Homo sapiens PTRHD1 (Putative peptidyl-tRNA hydrolase PTRHD1) (entries 1 to 219 of 659)

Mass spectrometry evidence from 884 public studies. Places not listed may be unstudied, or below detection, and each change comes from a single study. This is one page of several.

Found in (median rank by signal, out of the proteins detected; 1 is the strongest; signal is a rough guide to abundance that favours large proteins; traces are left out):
- 2-cell embryo  no. 190 of 6100 (1 study)
- germinal vesicle oocytes  no. 200 of 6000 (1 study)
- blastocyst  no. 280 of 5800 (1 study)
- EBC-1 cells  no. 580 of 5000 (2 studies, 480 to 680)
- HGEK-16 gingival keratinocytes (Homo sapiens with Aggregatibacter aphrophilus)  no. 540 of 3300 (1 study)
- A549-ACE2 cells (Homo sapiens with Severe acute respiratory syndrome-related coronavirus)  no. 790 of 5700 (1 study)
- CaOV3 cells  no. 750 of 5000 (1 study)
- HGEK-16 gingival keratinocytes (Homo sapiens with Aggregatibacter actinomycetemcomitans)  no. 630 of 3300 (1 study)
- skull bone marrow  no. 740 of 4300 (1 study)
- red blood cells  no. 350 of 840 (3 studies, 270 to 480)
- MFM223 and MDA-MB-231 cells  no. 1000 of 6900 (1 study)
- lung microvascular endothelial cells  no. 840 of 4600 (1 study)
- iPSC-derived dopaminergic neurons  no. 1200 of 8800 (1 study)
- BeWo b30 cells  no. 830 of 4000 (1 study)
- oocytes  no. 580 of 1900 (1 study)
- leukemic stem/progenitor cells  no. 1200 of 7800 (1 study)
- HGEK-16 gingival keratinocytes (Homo sapiens with Aggregatibacter aphrophilus with Aggregatibacter actinomycetemcomitans)  no. 790 of 3300 (1 study)
- differentiated neural progenitor cells  no. 1100 of 5900 (1 study)
- iPSC-derived neurons  no. 1200 of 6600 (3 studies, 1000 to 3900)
- A549-ACE2 cells (Homo sapiens with Severe acute respiratory syndrome coronavirus 2)  no. 1100 of 5400 (2 studies, 720 to 1400)
- MOLM-13 cells  no. 1300 of 7600 (2 studies, 1100 to 1400)
- A549-ACE2 cells  no. 1100 of 5400 (2 studies, 790 to 1400)
- A549 cells (Homo sapiens with Severe acute respiratory syndrome coronavirus 2)  no. 990 of 4500 (3 studies, 950 to 2700)
- SK-BR-3 cells  no. 1000 of 4500 (2 studies, 540 to 1500)
- Flp-In 293 cells  no. 1300 of 7700 (1 study)
- Merkel cell carcinoma xenograft tumor (Homo sapiens with Mus musculus)  no. 1600 of 11000 (1 study)
- endothelial colony forming cells  no. 1400 of 8300 (1 study)
- MCF7 and T47D cells  no. 1300 of 7400 (1 study)
- OVCAR-3 cells  no. 1300 of 7300 (3 studies, 1200 to 4700)
- lymphoma cell lines  no. 1500 of 9100 (1 study)
- anterior lens capsule  no. 1200 of 5500 (1 study)
- HEK293 Flp-In cells  no. 1400 of 8400 (1 study)
- pancreatic cancer cell lines  no. 930 of 3500 (1 study)
- skeletal muscle  no. 850 of 2800 (6 studies, 650 to 1900)
- DKFZ-BT66 cells  no. 1200 of 5700 (1 study)
- left atrium  no. 1200 of 5300 (1 study)
- T-REx-293 cells  no. 1400 of 7100 (2 studies, 1200 to 1600)
- HGEK-16 gingival keratinocytes  no. 930 of 3100 (1 study)
- iPS cells  no. 1100 of 4300 (3 studies, 990 to 3000)
- skin organoid epidermis  no. 1400 of 7100 (1 study)
- hESC-derived organoids  no. 1400 of 7200 (1 study)
- mammary xenograft tumor (Homo sapiens with Mus musculus)  no. 1500 of 8100 (1 study)
- blood outgrowth endothelial cells  no. 1600 of 8300 (1 study)
- mobilized peripheral blood CD34+ cells  no. 1600 of 8300 (1 study)
- HFF-1 cells (Homo sapiens with Monkeypox virus)  no. 960 of 3000 (1 study)
- skeletal muscle fibers  no. 840 of 2300 (2 studies, 740 to 940)
- cardiac endothelial cells  no. 1700 of 8400 (1 study)
- tear fluid  no. 1000 of 3000 (5 studies, 310 to 1900)
- lung endothelial cells  no. 1700 of 8500 (1 study)
- HEK293A cells  no. 1200 of 4400 (1 study)
- A2780 cells  no. 1500 of 6100 (4 studies, 720 to 1600)
- tumor interstitial fluid  no. 890 of 2200 (1 study)
- blood  no. 1100 of 3400 (1 study)
- MM6 cells  no. 1500 of 5900 (1 study)
- NIH:OVCAR-3 cells  no. 1300 of 4900 (1 study)
- SKM-1 cells  no. 1500 of 6000 (1 study)
- sperm  no. 1200 of 4000 (7 studies, 690 to 2400)
- glioblastoma cells  no. 1500 of 6400 (5 studies, 1400 to 2600)
- OMM2.5 cells  no. 1100 of 3400 (1 study)
- PL-21 cells  no. 1500 of 5700 (1 study)
- teratoma  no. 1100 of 3400 (1 study)
- nasal secretions  no. 730 of 1400 (1 study)
- liver endothelial cells  no. 1800 of 8400 (1 study)
- SK-N-SH cells (Homo sapiens with Severe acute respiratory syndrome coronavirus 2)  no. 1300 of 4600 (1 study)
- U2OS cells  no. 1600 of 6500 (12 studies, middle half 1200 to 2200)
- organotypic epidermis  no. 1600 of 6700 (1 study)
- RPMI-8226 cells  no. 1600 of 6200 (2 studies, 1100 to 2000)
- kidney endothelial cells  no. 1800 of 8500 (1 study)
- SaOS-2 cells  no. 1500 of 5400 (2 studies, 1200 to 1700)
- H460 cells  no. 1600 of 6500 (1 study)
- granulosa cells  no. 1400 of 4600 (2 studies, 1100 to 1600)
- A375R cells  no. 1500 of 5600 (1 study)
- dermal fibroblasts  no. 1500 of 5400 (6 studies, 170 to 4000)
- OCI-AML5 cells  no. 1600 of 5900 (1 study)
- HEL cells  no. 1500 of 5500 (1 study)
- iPSC-derived macrophages  no. 1900 of 9100 (1 study)
- ovarian tumor  no. 1700 of 7300 (3 studies, 1500 to 2200)
- LNCaP cells  no. 1600 of 6300 (5 studies, 620 to 3200)
- H4 neuroglioma cells  no. 1200 of 3500 (1 study)
- LS1034 cells  no. 1800 of 7900 (1 study)
- gingival crevicular fluid (Homo sapiens with microbial community)  no. 1000 of 2500 (1 study)
- A549 cells (Homo sapiens with Influenza A virus)  no. 1800 of 7100 (4 studies, 1100 to 2700)
- jejunal enteroids  no. 1700 of 6700 (1 study)
- thyroid gland  no. 1300 of 4100 (2 studies, 1200 to 1500)
- SKOV3-IP1 cells  no. 1700 of 6300 (1 study)
- ME-1 cells  no. 1600 of 5800 (1 study)
- hippocampus  no. 1400 of 4100 (3 studies, 1000 to 2900)
- neural progenitor cells  no. 1800 of 7300 (3 studies, 1100 to 2100)
- OCI-AML2 cells  no. 1500 of 5200 (2 studies, 1000 to 2000)
- HEL92.1.7 cells  no. 1600 of 5800 (1 study)
- brain endothelial cells  no. 2000 of 8500 (1 study)
- ChiPS4 cells  no. 1300 of 3900 (1 study)
- BT-474 cells  no. 1900 of 8000 (2 studies)
- IGROV1 cells  no. 1500 of 5200 (1 study)
- RS4;11 cells  no. 1600 of 5800 (1 study)
- temporal lobe  no. 1300 of 3800 (1 study)
- aortic endothelial cells  no. 1700 of 6100 (2 studies)
- pelvis bone marrow  no. 1600 of 5500 (1 study)
- jejunal enterocytes  no. 1700 of 6200 (1 study)
- reticulocytes  no. 730 of 1200 (1 study)
- epithelial cells  no. 1200 of 2900 (1 study)
- DU145 cells  no. 1700 of 6200 (2 studies, 1100 to 2300)
- HCC1937 cells  no. 1400 of 4100 (1 study)
- jejunal mucosa  no. 1700 of 6400 (1 study)
- adrenal medulla  no. 1100 of 2400 (1 study)
- DAOY cells  no. 1700 of 5900 (2 studies, 730 to 2600)
- PNT1A cells  no. 1600 of 5300 (1 study)
- OVSAHO cells  no. 1500 of 5000 (1 study)
- NCI-H2030 cells  no. 1600 of 5600 (2 studies, 1100 to 2200)
- A549 cells  no. 1800 of 6400 (23 studies, middle half 1400 to 2600)
- LPS141 cells  no. 1800 of 6600 (1 study)
- Mono-Mac-6 cells  no. 1700 of 6000 (1 study)
- KG-1a cells  no. 1700 of 6000 (1 study)
- HUVEC  no. 1900 of 7500 (4 studies, 1700 to 2300)
- Panc-1 cells  no. 1800 of 6200 (6 studies, 860 to 2700)
- WM239A cells  no. 1900 of 7200 (1 study)
- skull  no. 1500 of 4200 (2 studies, 1200 to 1700)
- semen  no. 950 of 1800 (1 study)
- colorectal cancer organoids  no. 1800 of 6200 (3 studies, 1800 to 2800)
- iPSC-derived cardiomyocyte differentiation culture  no. 1500 of 4400 (1 study)
- MV4-11 cells  no. 1800 of 6300 (6 studies, 1200 to 2500)
- SK-N-BE(2) cells (Homo sapiens with Human alphaherpesvirus 3)  no. 1700 of 5600 (1 study)
- Kasumi-1 cells  no. 1500 of 4500 (3 studies, 1200 to 2100)
- vertebra  no. 1700 of 5700 (1 study)
- HEK293T cells (Homo sapiens with Severe acute respiratory syndrome coronavirus 2)  no. 1700 of 5200 (1 study)
- AC16 cells (Homo sapiens with Severe acute respiratory syndrome coronavirus 2)  no. 1500 of 4400 (1 study)
- IMR-32 cells  no. 1300 of 3200 (1 study)
- NT2-D1 cells  no. 1600 of 4800 (1 study)
- HepG2 cells  no. 1900 of 7000 (16 studies, middle half 1600 to 2500)
- KGN cells  no. 1500 of 4100 (3 studies, 1300 to 1800)
- COR-L24 cells  no. 2100 of 8500 (1 study)
- kidney organoids  no. 1400 of 3800 (2 studies, 1100 to 1800)
- A549-hACE2 cells  no. 1900 of 6700 (1 study)
- MM.1S cells  no. 1800 of 6400 (6 studies, 1700 to 5400)
- iPSC-derived neuronal cells  no. 2000 of 7600 (1 study)
- iPSC-derived midbrain dopaminergic neurons  no. 1900 of 6800 (2 studies, 1500 to 2400)
- A375 cells  no. 1800 of 6100 (11 studies, middle half 1700 to 2700)
- cartilage chondrocytes  no. 1300 of 3100 (1 study)
- pancreatic ductal adenocarcinoma xenograft (Homo sapiens with Mus musculus)  no. 1300 of 2800 (1 study)
- HEK293 cells  no. 1900 of 6700 (38 studies, middle half 1500 to 2800)
- liver spheroids  no. 1800 of 5900 (1 study)
- SNU-C5 cells (Homo sapiens with Escherichia coli)  no. 2300 of 9100 (1 study)
- cholangiocytes  no. 2100 of 7500 (1 study)
- SW480 cells  no. 2000 of 6700 (8 studies, middle half 1200 to 2900)
- A549-hACE2 cells (Homo sapiens with Severe acute respiratory syndrome coronavirus 2)  no. 2000 of 6700 (1 study)
- SupT1 cells  no. 1200 of 2300 (1 study)
- neuroblastoma cells  no. 1500 of 3800 (1 study)
- UT-7 cells  no. 1800 of 5900 (1 study)
- neural stem cells  no. 2200 of 8400 (2 studies, 2000 to 2400)
- thrombus  no. 1200 of 2300 (1 study)
- MAST109 cells  no. 2300 of 8700 (1 study)
- UM-UC-3 cells  no. 1700 of 5200 (1 study)
- lung  no. 1800 of 5300 (6 studies, 1600 to 4100)
- TT cells  no. 2200 of 8100 (1 study)
- KURAMOCHI cells  no. 1800 of 5100 (1 study)
- SGBS preadipocytes  no. 1300 of 2600 (1 study)
- induced neurons  no. 2200 of 7600 (3 studies, 1400 to 3100)
- bronchial epithelial cells (Homo sapiens with Severe acute respiratory syndrome coronavirus 2)  no. 1800 of 5400 (1 study)
- iPSC-derived cardiomyocytes  no. 2000 of 6200 (5 studies, 430 to 3100)
- SNU-423 cells  no. 2000 of 6600 (1 study)
- endometrium  no. 1600 of 4000 (1 study)
- subcutaneous adipose tissue  no. 1700 of 4800 (2 studies, 1300 to 2100)
- Ewing sarcoma cells  no. 2100 of 7300 (1 study)
- SNU-C5 cells  no. 2200 of 8000 (1 study)
- SIG-M5 cells  no. 1900 of 5800 (1 study)
- skin-derived mast cells  no. 1600 of 4100 (1 study)
- hepatic progenitor cells  no. 1500 of 3400 (1 study)
- right atrium  no. 1800 of 5200 (2 studies, 1300 to 2400)
- A1847 cells  no. 1700 of 4400 (1 study)
- blood platelets  no. 1300 of 2600 (4 studies, 1000 to 2100)
- substantia nigra  no. 1800 of 5000 (2 studies, 1400 to 2200)
- parietal cortex  no. 1500 of 3700 (1 study)
- ERα-CALUX cells  no. 1800 of 4700 (1 study)
- PeTa cells  no. 1600 of 3700 (1 study)
- VCaP cells  no. 2000 of 6300 (2 studies, 1100 to 3000)
- Purkinje cells  no. 1500 of 3400 (1 study)
- SK-MEL-28 cells  no. 2700 of 11000 (1 study)
- EOL-1 cells  no. 2000 of 5900 (1 study)
- OVCAR-8 cells  no. 2100 of 6300 (2 studies, 2000 to 2100)
- testis  no. 2000 of 5700 (1 study)
- myocardium  no. 1400 of 2800 (1 study)
- SW480 and SW620 cells  no. 1600 of 3700 (1 study)
- PC-3 cells  no. 2100 of 6600 (8 studies, middle half 1800 to 2400)
- bronchoalveolar lavage fluid  no. 1800 of 4600 (1 study)
- T cells  no. 1900 of 5100 (3 studies, 1500 to 2400)
- stem cell-derived islets  no. 1800 of 4700 (1 study)
- PANC-1 and stellate cell co-culture  no. 1200 of 2200 (1 study)
- head and neck squamous cell carcinoma tumor  no. 2500 of 9200 (1 study)
- HEK293T cells  no. 1900 of 5400 (31 studies, middle half 1400 to 2400)
- cancer cell lines  no. 2200 of 6900 (2 studies, 1900 to 2500)
- HCT-15 cells  no. 2000 of 5900 (2 studies, 400 to 3600)
- fibroblasts (Homo sapiens with human cytomegalovirus)  no. 2100 of 6600 (1 study)
- middle temporal gyrus  no. 1500 of 3200 (1 study)
- patient-derived glioblastoma cells  no. 1700 of 4100 (1 study)
- cervical squamous cell carcinoma cells  no. 2100 of 6300 (1 study)
- induced pluripotent stem cells  no. 2300 of 7700 (10 studies, middle half 1700 to 2800)
- bronchial epithelial cells (Homo sapiens with Severe acute respiratory syndrome-related coronavirus)  no. 2000 of 5400 (1 study)
- Huh7 xenograft tumor (Homo sapiens with Mus musculus)  no. 1800 of 4400 (1 study)
- epidermis of skin equivalent  no. 1600 of 3700 (1 study)
- pancreas  no. 2100 of 6300 (2 studies, 2000 to 2200)
- HT-29 cells  no. 2400 of 8300 (4 studies, 1900 to 4100)
- aortic valve  no. 1700 of 3800 (1 study)
- THP-1 macrophages  no. 1900 of 5200 (8 studies, middle half 1700 to 2200)
- HFF-1 cells  no. 1800 of 4700 (4 studies, 1000 to 2700)
- synovial fibroblasts  no. 1700 of 4100 (2 studies, 1300 to 2200)
- T-ALL cells  no. 2300 of 7500 (1 study)
- SET-2 cells  no. 2100 of 5900 (1 study)
- AGS cells  no. 2000 of 5300 (3 studies, 1800 to 2100)
- kidney  no. 1600 of 3300 (2 studies, 1300 to 1900)
- SH-SY5Y cells  no. 2400 of 7500 (12 studies, middle half 1400 to 2800)
- Ramos cells  no. 2000 of 5500 (4 studies, 1400 to 2400)
- gingival fibroblasts (Homo sapiens with Human alphaherpesvirus 1)  no. 2000 of 5200 (1 study)
- Jurkat cells  no. 2200 of 6500 (12 studies, middle half 1700 to 2600)
- pelvis  no. 2000 of 5400 (1 study)
- bone marrow mesenchymal stromal cells  no. 2100 of 5800 (1 study)
- sensorimotor cortex  no. 1600 of 3200 (1 study)
- AMO-1 cells  no. 2000 of 5300 (1 study)
- NB1 cells  no. 2500 of 8300 (2 studies, 1000 to 4100)
- MOLT-4 cells  no. 2200 of 6100 (1 study)